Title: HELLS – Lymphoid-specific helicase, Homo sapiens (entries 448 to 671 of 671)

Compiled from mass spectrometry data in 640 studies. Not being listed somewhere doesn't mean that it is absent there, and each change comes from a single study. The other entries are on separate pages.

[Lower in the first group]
- day 70 vs day 0 of differentiation — human cerebral organoids derived from stem cells — 4-fold (n=4)
- day 120 vs day 0 of differentiation — human cerebral organoids derived from stem cells — 4.3-fold (n=4)
- 1 µM Compound X (18 h) vs DMSO vehicle — primary human intrahepatic cholangiocytes grown in culture — 2-fold (n=3)
- differentiated cells vs stem cells — differentiated epithelial cells of human colon organoids grown in vitro vs stem cells of human colon organoids grown in vitro — 2.4-fold (n=3)
- cortical organoids (IDMA medium) vs undifferentiated iPSCs — 10-week cortical organoids differentiated from human induced pluripotent stem cells vs human induced pluripotent stem cells (UCLiOO017-A-1 line) — quantified only in iPSC (n=3)
- covalent PIN1 inhibitor CL41 vs DMSO — cultured human cells — 1.5-fold (n=2)
- Torin vs DMSO — cultured human cells (FamB set) — 1.4-fold (n=4)
- Torin plus ATR inhibitor vs Torin alone — cultured human cells (FamB set) — 1.5-fold (n=4)
- FBL knockdown vs scrambled control, 96 h — cultured human cells — 1.4-fold (n=3)
- 14 days of differentiation (PBS) vs undifferentiated — human neural stem cells differentiated in culture for 14 days vs human neural stem cells in culture — 1.5-fold (n=3)
- miR-497-5p mimic vs negative control mimic — human DLD-1 colorectal cancer cells — 1.7-fold (n=3)
- embryoid bodies vs iPSCs — embryoid bodies differentiated from human hi12 iPSCs vs human hi12 induced pluripotent stem cells — 1.5-fold (n=3)
- embryoid body differentiation vs undifferentiated stem cells — embryoid bodies differentiated from human H9 embryonic stem cells vs human H9 embryonic stem cells — 1.8-fold (n=3)
- embryoid body differentiation vs undifferentiated stem cells — embryoid bodies differentiated from human HS980 embryonic stem cells vs human HS980 embryonic stem cells — 2.6-fold (n=3)
- orthochromatic stage vs polychromatophilic stage — FACS-sorted erythroid cells from in vitro differentiation of human CD34+ hematopoietic stem and progenitor cells — 2-fold (n=4)
- doxycycline-induced EWSR1-FLI1 knockdown vs untreated — human EW-1 Ewing sarcoma cells with doxycycline-inducible EWSR1-FLI1 shRNA — 1.7-fold (n=3)
- doxycycline-induced EWSR1-FLI1 knockdown vs untreated — human EW-7 Ewing sarcoma cells with doxycycline-inducible EWSR1-FLI1 shRNA — 2.1-fold (n=3)
- IFNα2a vs untreated, in USP18 knockout — human HAP1 cells — quantified only in KO (n=3)
- gefitinib-resistant HCC827/GR vs parental HCC827 — human HCC827 lung adenocarcinoma cells — 4.2-fold (n=3)
- miR-195-5p mimic vs negative control mimic — human HCT116 colorectal cancer cells — 1.7-fold (n=3)
- miR-497-5p mimic vs negative control mimic — human HCT116 colorectal cancer cells — 2.2-fold (n=3)
- auxin-induced UPF1 depletion (24 h) vs DMSO — human HCT116 cells with auxin-inducible degron-tagged UPF1 — 2-fold (n=4)
- MRPS27 knockout vs wild type — human HEK293 cells — 1.9-fold (n=4)
- MRPS31 knockout vs wild type — human HEK293 cells — 2.8-fold (n=4)
- BI03058451 (1 µM, 24 h) vs DMSO — human HEK293 cells — 1.8-fold (n=3)
- cycloheximide (100 µg/ml, 24 h) vs DMSO — human HEK293 cells — 2-fold (n=3)
- CC-885 (1 µM, 24 h) vs DMSO — human HEK293 cells — 1.9-fold (n=3)
- hypoxia (1% O2, 1 week) vs normoxia (21% O2) — human HEK293 wild-type cells — 2.1-fold (n=3)
- doxycycline-induced SPG7 E409Q vs uninduced (DMSO) — human HEK cells with inducible His-tagged SPG7 — 1.8-fold (n=5)
- chronic heat stress 39 °C for 1 day vs 37 °C, Hsp90α knockout — human HEK293T cells — 1.9-fold (n=3)
- chronic heat stress 39 °C for 4 days vs 37 °C, Hsp90α knockout — human HEK293T cells — 1.7-fold (n=3)
- chronic heat stress 39 °C for 1 day vs 37 °C, Hsp90β knockout — human HEK293T cells — 2.2-fold (n=3)
- chronic heat stress 39 °C for 4 days vs 37 °C, Hsp90β knockout — human HEK293T cells — 2.1-fold (n=3)
- DMAC1 knockout vs wild type — human HEK293T cells — 1.9-fold (n=3)
- AIFM1 knockout vs wild type — AIFM1 complex size-exclusion fractions (100-200 kDa) of lysates from human HEK293T cells — quantified only in Wild type (n=4)
- cysteine-free medium vs complete medium (24 h) — human HEK293T cells — 1.6-fold (n=4)
- MARCHF6 knockout vs non-targeting control — human HEK293T cells — 1.5-fold (n=3)
- 14 days on 3D PDMS scaffolds vs day 0 — CD34-positive hematopoietic stem cells from mobilized peripheral blood of healthy donors, expanded in vitro — 2.1-fold (n=4)
- MVA infection (18 h) vs mock-infected — human HFFF-TERT telomerase-immortalised foreskin fibroblasts — 1.6-fold (n=2)
- MVA infection with cytosine arabinoside (18 h) vs mock-infected — human HFFF-TERT telomerase-immortalised foreskin fibroblasts — 1.9-fold (n=2)
- Torin2 (24 h) vs DMSO — human HMC3 microglial cells — 2-fold (n=3)
- miR-940 overexpression vs control pre-miR transfection — human HT-1080 fibrosarcoma cells — quantified only in control miR (n=4)
- RSL3 vs vehicle (DMSO) — human HT-1080 fibrosarcoma cells — 1.4-fold (n=3)
- PSTK knockout vs wild type — human HT-1080 cells — 2-fold (n=5)
- PSTK knockout vs wild type, both treated with BSO — human HT-1080 cells — 4.3-fold (n=5)
- PHD2 and GSTP1 double knockout vs control — human HT29 colorectal cancer cells — 3-fold (n=3)
- 50 µM mitragynine (24 h) vs DMSO vehicle — human HT-29 colorectal adenocarcinoma cells — 2.1-fold (n=5)
- MERS-CoV infection (24 h) vs mock — human Huh7 hepatoma cells — 1.3-fold (n=3)
- Zika virus infection vs mock, in empty-vector control cells — human Huh7.5 hepatoma cells transduced with lentivirus — 18-fold (n=4)
- dengue virus 2 infection vs mock, in empty-vector control cells — human Huh7.5 hepatoma cells transduced with lentivirus — 3.4-fold (n=5)
- replicative senescent vs proliferative — NP-40-insoluble fraction of human IMR90 lung fibroblasts — 3.8-fold (n=4)
- replicative senescent vs proliferative, both ATP-supplemented — NP-40-insoluble fraction of human IMR90 lung fibroblasts — 4.1-fold (n=4)
- replicative senescent vs proliferative, both ATP-supplemented — NP-40-soluble fraction of human IMR90 lung fibroblasts — 2.4-fold (n=4)
- replicative senescent vs proliferative — total lysate of human IMR90 lung fibroblasts — 2.7-fold (n=4)
- Inflachromene (5 days) vs untreated — proliferative early-passage human IMR90 lung fibroblasts — quantified only in untreated (n=3)
- DMAG-17 (3 days) vs untreated — proliferative early-passage human IMR90 lung fibroblasts — 6-fold (n=3)
- serum starvation (0.01% FBS, 1 day) vs complete medium — proliferative early-passage human IMR90 lung fibroblasts — 7.5-fold (n=3)
- hydrogen peroxide (2 h, lysed 24 h later) vs untreated — proliferative early-passage human IMR90 lung fibroblasts — 4.5-fold (n=3)
- replicative senescence vs proliferative cells — human IMR90 lung fibroblasts — 2.4-fold (n=4)
- replicative senescence vs proliferative — human IMR90 lung fibroblasts — 1.9-fold (n=4)
- replicative senescence vs proliferative, both treated with 8 uM Bortezomib for 4 h — human IMR90 lung fibroblasts — 1.9-fold (n=4)
- induced hepatocytes vs iPSCs, both control — induced hepatocytes differentiated from human iPSCs in culture vs human induced pluripotent stem cells — quantified only in iPSC control (n=5)
- Ngn2-induced neurons (18 days) vs hiPSCs — human hiPSC-derived Ngn2-induced neurons vs human hiPSCs — 5.8-fold (n=2)
- differentiation time point 10 vs time point 1 — human iPSC-derived NGN2-induced glutamatergic neurons — 4.3-fold (n=2)
- day 1 vs day 0 of neuronal differentiation — H9 human embryonic stem cells differentiating into induced neurons by NGN2 induction — 1.9-fold (n=2)
- day 2 vs day 0 of neuronal differentiation — H9 human embryonic stem cells differentiating into induced neurons by NGN2 induction — 2.8-fold (n=2)
- day 4 vs day 0 of neuronal differentiation — H9 human embryonic stem cells differentiating into induced neurons by NGN2 induction — 5-fold (n=2)
- day 6 vs day 0 of neuronal differentiation — H9 human embryonic stem cells differentiating into induced neurons by NGN2 induction — 4.9-fold (n=2); this study has 3 more such comparisons
- 9 days of differentiation vs undifferentiated iPSCs — human iPSC-derived NGN2-induced glial-free excitatory neurons (igNeurons) differentiated from iPSCs — 5-fold (n=3)
- day 40 neurons vs undifferentiated iPSCs — human iPSC-derived NGN2-induced glial-free excitatory neurons (igNeurons) differentiated from iPSCs — 4.1-fold (n=3)
- day 7 of neuronal induction vs undifferentiated iPSCs — human iPSC-derived cells carrying doxycycline-inducible NGN2, cultured feeder-free — 35-fold (n=3)
- day 14 of neuronal induction vs undifferentiated iPSCs — human iPSC-derived cells carrying doxycycline-inducible NGN2, cultured feeder-free — 13-fold (n=3)
- day 60 vs day 5 of maturation, wild type — human iPSC-derived cardiomyocytes — 14-fold (n=3)
- day 60 vs day 5 of maturation, cTnC D65A mutant — human iPSC-derived cardiomyocytes — 6.9-fold (n=3)
- iPSC-derived endothelial cells (day 21) vs undifferentiated iPSCs — human iPSC-derived endothelial cells vs human induced pluripotent stem cells — 12-fold (n=3)
- day 17 of differentiation vs day 0 — human induced pluripotent stem cells differentiated into keratinocytes in culture — 13-fold (n=5)
- day 3 of neuronal differentiation vs undifferentiated iPSCs — human KOLF2.1J iPSCs differentiated into neurons in culture — 2.1-fold (n=5)
- day 7 of neuronal differentiation vs undifferentiated iPSCs — human KOLF2.1J iPSCs differentiated into neurons in culture — 12-fold (n=5)
- day 10 of neuronal differentiation vs undifferentiated iPSCs — human KOLF2.1J iPSCs differentiated into neurons in culture — 20-fold (n=5)
- day 14 of neuronal differentiation vs undifferentiated iPSCs — human KOLF2.1J iPSCs differentiated into neurons in culture — 21-fold (n=5); this study has 2 more such comparisons
- day 3 vs day 0 of doxycycline-induced NGN3 differentiation — human NGN3-inducible iPSC-derived neurons (NGN3m line) differentiated in culture — 2-fold (n=3)
- day 5 vs day 0 of doxycycline-induced NGN3 differentiation — human NGN3-inducible iPSC-derived neurons (NGN3m line) differentiated in culture — 17-fold (n=3)
- day 5 vs day 3 of doxycycline-induced NGN3 differentiation — human NGN3-inducible iPSC-derived neurons (NGN3m line) differentiated in culture — 8.2-fold (n=3)
- day 7 of differentiation vs day 0 iPSCs — human Ff-I01 iPSCs differentiated into hepatocyte-like cells in 2D culture — 2.1-fold (n=3)
- day 9 of differentiation vs day 0 iPSCs — human Ff-I01 iPSCs differentiated into hepatocyte-like cells in 2D culture — 2.3-fold (n=3)
- day 11 of differentiation vs day 0 iPSCs — human Ff-I01 iPSCs differentiated into hepatocyte-like cells in 2D culture — 4.5-fold (n=3)
- day 13 of differentiation vs day 0 iPSCs — human Ff-I01 iPSCs differentiated into hepatocyte-like cells in 2D culture — 11-fold (n=3); this study has 2 more such comparisons
- apical-out suspension culture vs Matrigel culture, both in differentiation medium for 6 days — human jejunal enteroids derived from adult stem cells — quantified only in Matrigel enteroids (n=4)
- CTL019 CAR-T cells (3 days) vs no CAR-T cells, non-targeting control — human JeKo-1 mantle cell lymphoma cells with CRISPR activation — 1.9-fold (n=3)
- pitavastatin (24 h) vs DMSO, in BRAF-inhibitor resistant cells — human K029A melanoma cells — 1.6-fold (n=3)
- pitavastatin (24 h) vs DMSO, in LacZ-expressing cells — chronically BRAF-inhibitor adapted human K029A melanoma cells — 1.6-fold (n=3)
- heat shock (0 h recovery) vs mock shock — NP-40-soluble proteins of human K562 cells — 3.3-fold (n=3)
- heat shock (1 h recovery) vs mock shock — NP-40-soluble proteins of human K562 cells — 2.9-fold (n=3)
- heat shock (2 h recovery) vs mock shock — NP-40-soluble proteins of human K562 cells — 2.6-fold (n=3)
- CDS2 knockout vs control sgRNA — human K562 leukemia cells — 1.7-fold (n=4)
- imatinib vs untreated in K562 — human K562 chronic myeloid leukemia cells and their imatinib-resistant derivative ImR — 1.6-fold (n=4)
- differentiation day 1 (24 h) vs proliferating myoblasts (day -1) — immortalized human KM155C25 skeletal muscle satellite cells — 2.2-fold (n=3)
- LNCaP prostate cancer cells vs benign RWPE-1 cells, both in MEM — human LNCaP prostate cancer cells vs human RWPE-1 benign prostate epithelial cells — 4.4-fold (n=3)
- compound T (48 h) vs DMSO — human LNCaP cells — 8.9-fold (n=3)
- day 15 of differentiation vs day 0, wild type — human LUHMES cells differentiated towards neurons in culture — 3.6-fold (n=3)
- FGF2 (24 h) vs control — human MCF-7 breast cancer cells — 2.2-fold (n=3)
- FGF4 (24 h) vs control — human MCF-7 breast cancer cells — 2.3-fold (n=3)
- STARD7 shRNA knockdown vs control shRNA — human MCF7 breast cancer cells — 4.3-fold (n=3)
- tamoxifen-resistant (TAMR) vs parental, both serum-starved and unstimulated — human MCF7 breast cancer cells — 1.6-fold (n=3)
- CD44 siRNA knockdown vs control — human MDA-MB-231 breast cancer cells — 1.9-fold (n=3)
- palbociclib (7 days) vs DMSO, in serum-containing medium — human MDA-MB-231 breast cancer cells — 5.9-fold (n=2)
- palbociclib (7 days) vs DMSO, serum-free medium for the last 24 h — human MDA-MB-231 breast cancer cells — 4.2-fold (n=3)
- doxycycline-induced CTTN knockdown vs uninduced — Mel-167 circulating melanoma tumor cell line with doxycycline-inducible CTTN shRNA — 2.5-fold (n=3)
- JPH203 vs untreated — human MIA PaCa-2 pancreatic cancer cells — 1.7-fold (n=3)
- JPH203 plus MK-2206 vs JPH203 alone — human MIA PaCa-2 pancreatic cancer cells — 1.4-fold (n=3)
- palbociclib (24 h) vs DMSO — human MM.1S multiple myeloma cells — 3-fold (n=2)
- YKL-06-102 (24 h) vs DMSO — human MM.1S multiple myeloma cells — 2.7-fold (n=2)
- dexamethasone vs solvent control — human MM1.S multiple myeloma cells — 2.2-fold (n=4)
- dexamethasone plus spironolactone 10 µM vs solvent control — human MM1.S multiple myeloma cells — 2.3-fold (n=4)
- E14 (1 µM, 18 h) vs DMSO — human MM.1S multiple myeloma cells — 2.6-fold (n=4)
- PMA (96 h) vs untreated — human MO3.13 oligodendroglial cell line — 1.9-fold (n=3)
- PMA vs untreated — human MO3.13 oligodendroglial cell line — 4-fold (n=3)
- 100 nM crenolanib vs DMSO control — human MOLM-14 acute myeloid leukemia cells — 2.2-fold (n=3)
- crenolanib plus HPI-1 combination vs DMSO control — human MOLM-14 acute myeloid leukemia cells — 2.6-fold (n=3)
- ALKAL2 with lorlatinib vs ALKAL2 alone, 24 h — human NB1 neuroblastoma cells — 2.4-fold (n=2)
- IFN-γ (48 h) vs no IFN-γ, both with negative control siRNA — human NCI-H1944 lung adenocarcinoma cells — 1.7-fold (n=3)
- IFN-γ (48 h) vs no IFN-γ, both with PTP4A1 siRNA — human NCI-H1944 lung adenocarcinoma cells — 2.3-fold (n=3)
- compound T (48 h) vs DMSO — human NCI-H660 cells — 2.4-fold (n=3)
- neural progenitor cells vs pluripotent stem cells — neural progenitor cells differentiated from human induced pluripotent stem cells vs human induced pluripotent stem cells — 2.7-fold (n=6)
- day 21 neural stem cells vs day 0 iPSCs — 3D neural stem cell spheroids derived from human SBAD2 iPSCs by neural induction vs human SBAD2 induced pluripotent stem cells — 3.7-fold (n=5)
- doxycycline-induced CDS2 knockout vs DMSO vehicle — human OMM2.5 uveal melanoma cells expressing Cas9 with a doxycycline-inducible CDS2 sgRNA — 3.8-fold (n=3)
- RMC-7977 (24 h) vs DMSO — human PANC-1 pancreatic cancer cells — 2.1-fold (n=3)
- RMC-7977 (168 h) vs DMSO — human PANC-1 pancreatic cancer cells — 2.7-fold (n=3)
- sotorasib (3 days) vs DMSO — human pancreatic ductal adenocarcinoma cells — 2.1-fold (n=3)
- sotorasib (5 days) vs DMSO — human pancreatic ductal adenocarcinoma cells — 2.3-fold (n=3)
- day 59 duct-like organoids vs day 13 pancreatic progenitors — pancreatic cells differentiated in vitro from human embryonic stem cell line HUES8 — 2-fold (n=3)
- 500 nM brequinar (7 days) vs DMSO — human PaTu-8902 pancreatic cancer cells — 1.7-fold (n=3)
- 5 uM brequinar (7 days) vs DMSO — human PaTu-8902 pancreatic cancer cells — 2.8-fold (n=3)
- 5 uM brequinar (24 h) vs DMSO — human PaTu-8988T pancreatic cancer cells — 1.6-fold (n=3)
- PC3 prostate cancer cells vs benign RWPE-1 cells, both in MEM — human PC3 prostate cancer cells vs human RWPE-1 benign prostate epithelial cells — 3.1-fold (n=3)
- β-boswellic acid (50 µM, 48 h) vs untreated — human PC-3 prostate cancer cells — 2.4-fold (n=3)
- day 3 vs day 0 of neuronal induction, 2D culture — human ReNcell neural stem cells differentiated into neurons — 11-fold (n=2)
- day 8 vs day 0 of neuronal induction, 2D culture — human ReNcell neural stem cells differentiated into neurons — 8.2-fold (n=2)
- day 18 vs day 0 of neuronal induction, 2D culture — human ReNcell neural stem cells differentiated into neurons — 6.3-fold (n=2)
- day 3 vs day 0 of neuronal induction, 3D culture — human ReNcell neural stem cells differentiated into neurons — 2.1-fold (n=2); this study has 2 more such comparisons
- miR-195-5p mimic vs negative control mimic — human RKO colorectal cancer cells — 1.5-fold (n=3)
- miR-497-5p mimic vs negative control mimic — human RKO colorectal cancer cells — 1.6-fold (n=3)
- palbociclib 6 days vs 2 days — human RPE1 cells arrested in G1 with palbociclib — 2-fold (n=3)
- KSFM vs MEM culture medium in RWPE-1 cells — human RWPE-1 benign prostate epithelial cells — 1.7-fold (n=3)
- CTCF degradation by IAA (24 h) vs untreated — human SEM B-cell acute lymphoblastic leukemia cells carrying an auxin-inducible degron on CTCF — 1.3-fold (n=3)
- CTCF degradation by IAA (48 h) vs untreated — human SEM B-cell acute lymphoblastic leukemia cells carrying an auxin-inducible degron on CTCF — 1.4-fold (n=3)
- differentiated vs undifferentiated, wild type — human SH-SY5Y neuroblastoma cells — 2.9-fold (n=3)
- FT671 vs DMSO, undifferentiated — human SH-SY5Y neuroblastoma cells — 2.5-fold (n=3)
- differentiation for 10 days vs undifferentiated, wild type — human SH-SY5Y neuroblastoma cells — 10-fold (n=3)
- CDS2 knockout vs control sgRNA — human SK-MEL-2 melanoma cells — 1.6-fold (n=4)
- hypoxia vs normoxia, both at pH 6.4 — human SW1222 colorectal cancer cells — 5.1-fold (n=3)
- acidic pH 6.4 vs pH 7.4, both in hypoxia — human SW1222 colorectal cancer cells — 5.9-fold (n=3)
- miR-497-5p mimic vs negative control mimic — human SW480 colorectal cancer cells — 1.8-fold (n=3)
- SW620 vs SW480 cells — human SW620 colorectal adenocarcinoma cells vs human SW480 colorectal adenocarcinoma cells — 1.5-fold (n=3)
- day 60 vs day 40 — intact dorsal forebrain-enriched telencephalic organoids grown from human H9 embryonic stem cells — 1.6-fold (n=3)
- day 90 vs day 60 — intact dorsal forebrain-enriched telencephalic organoids grown from human H9 embryonic stem cells — 1.3-fold (n=3)
- 2% DMSO vs N2B27 medium without DMSO — human naive pluripotent stem cells differentiated in 2D culture toward trophectoderm — 3.2-fold
- Nutlin-3a (24 h) vs DMSO, in parental cells — human U2OS osteosarcoma cells — 2.5-fold (n=10)
- Nutlin-3a (24 h) vs DMSO, in RFX7 knock-out cells — human U2OS osteosarcoma cells — 2.9-fold (n=10)
- TBXT-inhibiting DARPin D4 vs control DARPin E3_5, both with IGFBP3 knockout — human UM-Chor1 chordoma cells expressing Cas9 — 1.9-fold (n=3)
- 100 mM ethanol for 48 h vs untreated — human VL-17A cells (HepG2 derivative overexpressing alcohol dehydrogenase and CYP2E1) — 3.2-fold (n=5)
- TA shRNA knockdown vs no knockdown, both with doxycycline for 9 days — human WaGa Merkel cell carcinoma cells — 4.1-fold (n=3)

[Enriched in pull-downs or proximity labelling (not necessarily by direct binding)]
- FLAG-SPSB1 pull-down vs empty vector pull-down — anti-FLAG pull-downs from human 293FT cells — 2.7-fold (n=4)
- BRD9-TurboID vs mCherry-TurboID control — streptavidin pull-downs of biotinylated proteins from human A549 cells expressing BRD9-TurboID vs streptavidin pull-downs of biotinylated proteins from human A549 cells expressing mCherry-TurboID — 2-fold (n=3)
- TurboID-KCNK3 pull-down vs YFP or empty-vector control — streptavidin pull-downs of biotinylated proteins from human cells expressing TurboID constructs — 3.7-fold (n=4)
- TurboID-PARP7 pull-down vs parental cells without TurboID — streptavidin pull-downs of biotinylated proteins from human HAP1 cells — 21-fold (n=3)
- SRBD1-HA pull-down vs parental cells without HA tag — anti-HA pull-downs from formaldehyde-crosslinked human HAP1 cells — 5.1-fold (n=4)
- EdU-biotin nascent DNA pull-down vs no biotin-azide control — nascent DNA iPOND pull-downs from human HCT116 cells — quantified only in untreated (n=3)
- wild-type iRhom2-3xHA pull-down vs GFP control — anti-HA immunoprecipitates from human HEK293 cells stably expressing GFP or HA-tagged mouse iRhom2 — 3.6-fold (n=3)
- TurboID-CFTR WT pull-down vs non-transfected cells — streptavidin pull-downs of biotinylated proteins from human HEK293 cells — 5.1-fold (n=4)
- TurboID-SCAPER pull-down vs untagged cells, both with combretastatin A4 — streptavidin pull-downs of biotinylated proteins from human Flp-In T-REx HEK293 cells — 3.3-fold (n=2)
- HA-miniTurboID-DPP9 S730A pull-down vs cells without bait, both with thapsigargin — streptavidin pull-downs of biotinylated proteins from human HEK293 DPP9 knockout Flp-In T-REx cells — 6.5-fold (n=2)
- anti-CCT3 IP vs mock IgG IP, nuclear fraction — pull-downs from the nuclear fraction of DSP-crosslinked human HEK293-F cells — quantified only in nucleus CCT3 (n=4)
- BmTyr with Cu labeling vs untransfected — human HEK293T cells, nucleus proximity-labeling samples — 12-fold (n=3)
- Strep-tagged ubiquitin pull-down vs empty beads — Strep-Tactin pull-downs from human HEK293T whole cell extract — 13-fold (n=3)
- TurboID-FOXQ1 pull-down vs TurboID alone — streptavidin pull-downs from human HEK293T cells expressing TurboID, treated with biotin — 3.6-fold (n=4)
- miniTurbo-CSNK1G1 (30 min biotin) vs miniTurbo-V5 alone (60 min biotin) — streptavidin pull-downs from human HEK293T cells — 11-fold (n=3)
- TurboID-FOXN4 pull-down vs TurboID alone — streptavidin pull-downs from human 293T cells expressing TurboID — 2.2-fold (n=3)
- TRMT112-BirA* pull-down vs eGFP-BirA* — BioID streptavidin pull-downs from human HEK293T cells — 4.1-fold (n=5)
- nucleosome pull-down vs empty beads — streptavidin-bead pull-downs from human HEK293T cell lysate — 17-fold (n=3)
- chromatosome (unmodified H1.2) pull-down vs empty beads — streptavidin-bead pull-downs from human HEK293T cell lysate — 12-fold (n=3)
- H3K9me3-targeted ProtA-Turbo vs IgG-targeted control — streptavidin pull-downs after antibody-targeted ProtA-Turbo biotinylation in human MCF7 cells — 7.1-fold (n=3)
- EZH2 ProtA-TurboID vs IgG control, after DMSO — human NCI-H69 small cell lung cancer cells — 7.6-fold (n=3)
- HILPDA-TurboID pull-down vs NES-TurboID pull-down — streptavidin pull-downs from human RCC4 clear cell renal carcinoma cells expressing TurboID fusions — 11-fold (n=2)
- TurboID-CSN5 with biotin vs without biotin — streptavidin pull-downs from human RPMI8226 cells expressing TurboID-CSN5 — 6.6-fold (n=3)
- TurboID-PML wild type vs TurboID alone, both with arsenic trioxide — streptavidin pull-downs from human U2OS cell lines stably expressing TurboID constructs — 2.7-fold (n=3)

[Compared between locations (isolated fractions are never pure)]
- embryonal carcinoma cells vs foreskin fibroblasts — Homo sapiens — quantified only in EC cells (n=3)
- nucleus vs cytoplasm in mock-infected cells — Homo sapiens cultured cells — 6.2-fold higher (n=4)
- embryonic stem cells vs foreskin fibroblasts — Homo sapiens — quantified only in hESCs (n=3)
- fibroblasts vs embryonic stem cells — Homo sapiens — 2.3-fold lower (n=3)
- fibroblasts vs iPSCs — Homo sapiens — 6-fold lower (n=3)
- foreskin fibroblasts vs H9 embryonic stem cells — Homo sapiens — 3.2-fold lower (n=3)
- foreskin fibroblasts vs HS980 embryonic stem cells — Homo sapiens — 3.5-fold lower (n=3)
- nuclear vs cytoplasmic fraction, mock-infected — Homo sapiens foreskin fibroblasts — 3.3-fold higher (n=3)
- immortalized HCMEC/D3 cells vs primary HBMVEC — Homo sapiens — 3.3-fold higher (n=3)
- nuclear fraction vs cytoplasmic fraction — Homo sapiens HEK293F cells — 3.8-fold higher (n=4)
- microsomes vs cell lysate — human HEK293T cells expressing cleavable epitope-tagged REEP5 — 1.6-fold lower (n=3)
- microsomes vs cell lysate — human HEK293T cells expressing cleavable epitope-tagged SEC61b — 1.8-fold lower (n=3)
- HepG2 cells vs PH5CH hepatocytes — Homo sapiens — 2.2-fold lower (n=3)
- HT-29 cells vs iPSCs — Homo sapiens — 2.3-fold lower (n=3)
- HUVECs vs iPSCs — Homo sapiens — 18-fold lower (n=3)
- hiPS cells vs HEK293 cells, both carrying inducible KRAB-dCas9 — Homo sapiens — 2.7-fold higher (n=3)
- nucleus vs whole cell input — human neural stem cells — 3.3-fold higher (n=4)
- nucleus vs cytosol — human neural stem cells — 6.8-fold higher (n=4)
- hSYN1::dTomato+ neurons vs SOX2::EGFP+ progenitors at day 40 — Homo sapiens — 3.3-fold lower (n=3)
- RKO cells vs iPSCs — Homo sapiens — 2-fold lower (n=3)
- SCC-25 cells vs HSC-6 cells — Homo sapiens — 3-fold lower (n=3)

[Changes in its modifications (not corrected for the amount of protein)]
- K749 acetylation (Q9NRZ9): MS-275 (3 µM, 24 h) vs untreated — human HAP1 cells — 1.3-fold higher (n=3)
- S115 phosphorylation (Q9NRZ9): 8 days vs 0 min of differentiation — human pluripotent stem cells differentiating into cerebral organoids — 1.4-fold lower (n=4)
- S115 phosphorylation (Q9NRZ9): LB-100 (4 µM, 12 h) vs untreated — human SW-480 colorectal adenocarcinoma cells — 3.1-fold higher (n=4)
- S503 phosphorylation (Q9NRZ9): 30 min anti-IgM stimulation vs unstimulated, both with DMSO solvent — human BL-2 Burkitt lymphoma cells — 2.2-fold lower (n=2)
- S503 phosphorylation (Q9NRZ9): 10% serum (10 min) vs untreated — human HaCaT cells — 95-fold higher (n=4)
- S503 phosphorylation (Q9NRZ9): activation for 6 h vs unstimulated — human Jurkat T cells — 1.8-fold lower (n=3)
- S503 phosphorylation (Q9NRZ9): MRTX1257 (24 h) vs DMSO — human MIA PaCa-2 pancreatic cancer cells — 2.1-fold lower (n=4)
- S503 phosphorylation (Q9NRZ9): cisplatin for 24 h vs untreated, V5 control cells — human OVCAR5 ovarian cancer cells — 2.7-fold lower (n=4)
- S503 phosphorylation (Q9NRZ9): cisplatin for 24 h vs untreated, V5-CT45 cells — human OVCAR5 ovarian cancer cells — 3.4-fold lower (n=4)
- S503 phosphorylation (Q9NRZ9): vvDD-IL2 vaccinia virus infection vs mock — human PANC-1 pancreatic carcinoma cells — 2.7-fold lower (n=4)
- S503 phosphorylation (Q9NRZ9): okadaic acid vs untreated — human retinal pigment epithelial cells — 1.4-fold higher (n=3)
- S503 phosphorylation (Q9NRZ9): DYRK1B-SFB overexpression (doxycycline, 36 h) vs DYRK1B control line — human RPE1 epithelial cells — 4.7-fold lower (n=2)
- S503 phosphorylation (Q9NRZ9): 4 days vs 0 min of differentiation — human pluripotent stem cells differentiating into cerebral organoids — 1.9-fold lower (n=4)
- S503 phosphorylation (Q9NRZ9): 8 days vs 0 min of differentiation — human pluripotent stem cells differentiating into cerebral organoids — 2.5-fold lower (n=4)
- S832 phosphorylation (Q9NRZ9): copanlisib plus subasumstat (24 h) vs vehicle control (24 h) — human pancreatic ductal adenocarcinoma cells — 1.7-fold lower (n=3)
- S832 phosphorylation (Q9NRZ9): DYRK1A(WT)-SFB overexpression vs parental — human RPE-1 retinal pigment epithelial cells — 7.2-fold lower (n=4)
- S832 phosphorylation (Q9NRZ9): kinase-dead DYRK1A(K188R)-SFB vs wild-type DYRK1A-SFB overexpression — human RPE-1 retinal pigment epithelial cells — 4.5-fold higher (n=4)